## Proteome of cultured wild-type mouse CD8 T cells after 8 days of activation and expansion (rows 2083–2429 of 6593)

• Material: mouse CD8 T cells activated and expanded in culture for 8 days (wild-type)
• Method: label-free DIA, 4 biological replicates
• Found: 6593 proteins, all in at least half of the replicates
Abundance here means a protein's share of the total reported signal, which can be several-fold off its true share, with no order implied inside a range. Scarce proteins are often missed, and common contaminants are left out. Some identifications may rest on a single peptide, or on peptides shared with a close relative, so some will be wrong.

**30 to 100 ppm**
Aaas [P58742]; Abcb1a [P21447]; Abcd1 [P48410]; Abi3 [Q8BYZ1]; Abr [Q5SSL4]; Actbl2 [Q8BFZ3]; Acyp1 [P56376]; Adam10 [O35598]; Afg2a [Q3UMC0]; Agk [Q9ESW4]; Ago2 [Q8CJG0]; Alad [P10518]; Aldh3a2 [P47740]; Apaf1 [O88879]; Apmap [Q9D7N9]; Appl1 [Q8K3H0]; Arhgap17 [Q3UIA2]; Arhgap21 [Q6DFV3]; Arhgef2 [Q60875]; Arih1 [Q9Z1K5]; Asl [Q91YI0]; Aspscr1 [Q8VBT9]; Atad1 [Q9D5T0]; Atp11b [Q6DFW5]; Atp11c [Q9QZW0]; Atp6v1h [Q8BVE3]; Aup1 [P70295]; Babam1 [Q3UI43]; Brd3/Brd4 [Q8K2F0].
Brox [Q8K2Q7]; Camk2d/Camk2g [Q6PHZ2]; Cbr4 [Q91VT4]; Ccdc25 [Q78PG9]; Ccdc51 [Q3URS9]; Cd28 [P31041]; Cd8a [P01731]; Cdc40 [Q9DC48]; Cdk4 [P30285]; Cdk9 [Q99J95]; Cdkn2aipnl [Q9D211]; Cep55 [Q8BT07]; Cept1 [Q8BGS7]; Cers2 [Q924Z4]; Cfap20 [Q8BTU1]; Chchd6 [Q91VN4]; Chrac1 [Q9JKP8]; Cirbp [P60824]; Ckap5 [A2AGT5]; Clec2d [Q91V08]; Clint1 [Q99KN9]; Clns1a [Q61189]; Clp1 [Q99LI9]; Clptm1 [Q8VBZ3]; Cnot9 [Q9JKY0]; Cog3 [Q8CI04]; Commd3 [Q63829]; Comt [O88587]; Cox17 [P56394].
Cox6a1 [P43024]; Cpn2 [Q9DBB9]; Cpsf7 [Q8BTV2]; Cstf2t [Q8C7E9]; Ctps2 [P70303]; Ctr9 [Q62018]; Ctsb [P10605]; Ctss [O70370]; Ctsz [Q9WUU7]; Cwc15 [Q9JHS9]; Cyb5r4 [Q3TDX8]; Dbt [P53395]; Dcaf1 [Q80TR8]; Dcaf7 [P61963]; Ddi2 [A2ADY9]; Ddx24 [Q9ESV0]; Ddx56 [Q9D0R4]; Derpc [P0CG14]; Dhrs4 [Q99LB2]; Dnajb6 [O54946]; Dnmt3a/Dnmt3b [O88508]; Dpf2 [Q61103]; Dpm3 [Q9D1Q4]; Ebna1bp2 [Q9D903]; Ech1 [O35459]; Edc4 [Q3UJB9]; Efl1 [Q8C0D5]; Ei24 [Q61070]; Eif1ax [Q8BMJ3].
Eif2b2 [Q99LD9]; Eif3m [Q99JX4]; Eloa [Q8CB77]; Elp1 [Q7TT37]; Elp3 [Q9CZX0]; Emc4 [Q9CZX9]; Eml4 [Q3UMY5]; Endod1 [Q8C522]; Eri1 [Q7TMF2]; Exog [Q8C163]; Exosc10 [P56960]; Exosc6 [Q8BTW3]; Exosc8 [Q9D753]; Faf1 [P54731]; Fam3c [Q91VU0]; Fam50a [Q9WV03]; Fbxo6 [Q9QZN4]; Frem1 [Q684R7]; Fxn [O35943]; Gaa [P70699]; Gabpa [Q00422]; Galnt7 [Q80VA0]; Gclm [O09172]; Gfpt1 [P47856]; Ggh [Q9Z0L8]; Ghitm [Q91VC9]; Glb1 [P23780]; Glrx5 [Q80Y14]; Gltp [Q9JL62].
Gmip [Q6PGG2]; Gmpr2 [Q99L27]; Gna11/Gnaq/Gna13/… [P21278]; Gng5 [Q80SZ7]; Gopc [Q8BH60]; Gorasp2 [Q99JX3]; Gpkow [Q56A08]; Gprin3 [Q8BWS5]; Gps1 [Q99LD4]; Grk6 [O70293]; Grwd1 [Q810D6]; Gstt2 [Q61133]; Hdac7 [Q8C2B3]; Hdgfl3 [Q9JMG7]; Hemgn [Q9ERZ0]; Herc4 [Q6PAV2]; Hibadh [Q99L13]; Hopx [Q8R1H0]; Htatip2 [Q9Z2G9]; Huwe1 [Q7TMY8]; Hypk [Q9CR41]; Ik [Q9Z1M8]; Ikbkb/Chuk [O88351]; Il2rb [P16297]; Ints1 [Q6P4S8]; Ints3 [Q7TPD0]; Itgb7 [P26011]; Itsn2 [Q9Z0R6]; Ivd [Q9JHI5].
Jak3 [Q62137]; Keap1 [Q9Z2X8]; Kif2c [Q922S8]; Kif5c/Kif5b [P28738]; Kin [Q8K339]; Krr1 [Q8BGA5]; Las1l [A2BE28]; Ldb1 [P70662]; Letm1 [Q9Z2I0]; Lpxn [Q99N69]; Lrch4 [Q921G6]; Lsm14a [Q8K2F8]; Malt1 [Q2TBA3]; Map4k1 [P70218]; Map6 [Q7TSJ2]; Mapk14 [P47811]; Mapkapk2/Mapkapk3/Prkx [P49138]; Mapkapk3 [Q3UMW7]; Mdp1 [Q9D967]; Mesd [Q9ERE7]; Mettl1 [Q9Z120]; Mettl16 [Q9CQG2]; Mettl2 [Q8BMK1]; Mgat2 [Q921V5]; Micos10 [Q7TNS2]; Micos13 [Q8R404]; Mix23 [Q8R3Q6]; Morf4l1 [P60762]; Mpc1 [P63030].
Mrpl11 [Q9CQF0]; Mrpl21 [Q9D1N9]; Mrpl22 [Q8BU88]; Mrpl24 [Q9CQ06]; Mrps6 [P58064]; Msra [Q9D6Y7]; Mtg1 [Q8R2R6]; Ncaph [Q8C156]; Ncbp2 [Q9CQ49]; Ndufa12 [Q7TMF3]; Ndufa3 [Q9CQ91]; Ndufa5 [Q9CPP6]; Ndufb2 [Q9CPU2]; Ndufs6 [P52503]; Ndufs8 [Q8K3J1]; Ndufv3 [Q8BK30]; Nek7 [Q9ES74]; Ngly1 [Q9JI78]; Niban1 [Q3UW53]; Nol10 [Q5RJG1]; Nol11 [Q8BJW5]; Nol6 [Q8R5K4]; Nop14 [Q8R3N1]; Npepl1 [Q6NSR8]; Nudt16l1 [Q8VHN8]; Nup160 [Q9Z0W3]; Nup37 [Q9CWU9]; Nup85 [Q8R480]; Ogfr [Q99PG2].
Osbp [Q3B7Z2]; Pacsin2 [Q9WVE8]; Papola/Papolg [Q61183]; Parn [Q8VDG3]; Pcca [Q91ZA3]; Pcyt1a [P49586]; Pdhx [Q8BKZ9]; Pdxdc1 [Q99K01]; Pdxk [Q8K183]; Pelp1 [Q9DBD5]; Pgm3 [Q9CYR6]; Picalm [Q7M6Y3]; Pik3cd [O35904]; Pik3r2/Pik3r1 [O08908]; Pip4k2a [O70172]; Pip4k2c [Q91XU3]; Pitrm1 [Q8K411]; Plgrkt [Q9D3P8]; Plrg1 [Q922V4]; Pmpca [Q9DC61]; Pnkp [Q9JLV6]; Pnpt1 [Q8K1R3]; Polr1c [P52432]; Polr1g [Q76KJ5]; Polr2l [P62876]; Ppie [Q9QZH3]; Ppp1r8 [Q8R3G1]; Ppp2r1b [Q7TNP2]; Ppp6r3 [Q922D4].
Preb [Q9WUQ2]; Prex1 [Q69ZK0]; Prim1 [P20664]; Prkar2a [P12367]; Prkcd [P28867]; Prpsap1 [Q9D0M1]; Prrc1 [Q3UPH1]; Ptcd3 [Q14C51]; Ptgr2 [Q8VDQ1]; Ptk2/Ptk2b [P34152]; Ptk2b [Q9QVP9]; Ptp4a1 [Q63739]; Ptpn9 [O35239]; Pum2/Pum1 [Q80U58]; Pus1 [Q9WU56]; Pwp1 [Q99LL5]; Rab5a [Q9CQD1]; Rad50 [P70388]; Rad51ap1 [Q8C551]; Rala/Ralb [P63321]; Rasl10b [Q5SSG5]; Rbm12 [Q8R4X3]; Rbm22 [Q8BHS3]; Rbm27 [Q5SFM8]; Rbm28 [Q8CGC6]; Rbm33 [Q9CXK9]; Rbm4/Rbm4b [Q8C7Q4]; Rbmx [Q9WV02]; Rdh11 [Q9QYF1].
Ripor2 [Q80U16]; Rnaseh2a [Q9CWY8]; Rnf20 [Q5DTM8]; Rpf2 [Q9JJ80]; Rpl7l1 [Q9D8M4]; Rrm2 [P11157]; Rrp15 [Q9CYX7]; Rrp7a [Q9D1C9]; Rtf1 [A2AQ19]; Saal1 [Q9D2C2]; Samd9l [Q69Z37]; Sars2 [Q9JJL8]; Scamp3 [O35609]; Scpep1 [Q920A5]; Seh1l [Q8R2U0]; Sephs1 [Q8BH69]; Sephs2 [P97364]; Sh3glb2 [Q8R3V5]; Sit1 [Q8C503]; Skap1 [Q3UUV5]; Skp1 [Q9WTX5]; Slc25a10 [Q9QZD8]; Slc7a5 [Q9Z127]; Sms [P97355]; Snap23 [O09044]; Snf8 [Q9CZ28]; Spag9 [Q58A65]; Srbd1 [Q497V5]; Srp14 [P16254].
Srpk1 [O70551]; Srprb [P47758]; Stag2 [O35638]; Stap1 [Q9JM90]; Stat2 [Q9WVL2]; Stat5b [P42232]; Stat6 [P52633]; Stn1 [Q8K2X3]; Stt3b [Q3TDQ1]; Stx8 [O88983]; Stxbp2 [Q64324]; Suox [Q8R086]; Surf6 [P70279]; Taf9b/Taf9 [Q6NZA9]; Taok1/Taok3 [Q5F2E8]; Tbl3 [Q8C4J7]; Thoc2 [B1AZI6]; Thop1 [Q8C1A5]; Timm44 [O35857]; Tjp2 [Q9Z0U1]; Tle3/Tle4 [Q08122]; Tm9sf3 [Q9ET30]; Tmem11 [Q8BK08]; Tmem258 [P61166]; Tmem33 [Q9CR67]; Tnpo2 [Q99LG2]; Top3b [Q9Z321]; Tpp1 [O89023]; Trappc4 [Q9ES56].
Trmt5 [Q9D0C4]; Trnt1 [Q8K1J6]; Tsg101 [Q61187]; Ttc1 [Q91Z38]; Ube2g2 [P60605]; Ube4b [Q9ES00]; Uckl1 [Q91YL3]; Ugcg [O88693]; Usp15 [Q8R5H1]; Usp3 [Q91W36]; Usp4/Usp15 [P35123]; Usp9x [P70398]; Utp18 [Q5SSI6]; Vps26a [P40336]; Vps26b [Q8C0E2]; Wdhd1 [P59328]; Xab2 [Q9DCD2]; Xpo4 [Q9ESJ0]; Xpo5 [Q924C1]; Xrcc1 [Q60596]; Zmat2 [Q9CPW7].

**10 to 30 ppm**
Acaca [Q5SWU9]; Bin1 [O08539]; Ero1a [Q8R180]; Gatad2b [Q8VHR5]; Golm1 [Q91XA2]; Pik3r1/Plcg2/Clnk [P26450]; Tsen34/Akap8 [Q8BMZ5].